## Sus scrofa CLCN3 – Chloride channel protein

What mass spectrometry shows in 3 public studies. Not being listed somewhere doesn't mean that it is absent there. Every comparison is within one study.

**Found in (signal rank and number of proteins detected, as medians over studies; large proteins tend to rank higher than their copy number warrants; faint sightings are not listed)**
* pituitary gland — #3000 of 6400 (1 study)
* caudate nucleus — #2900 of 5100 (1 study)
* pancreatic ductal organoids — #5700 of 8300 (1 study)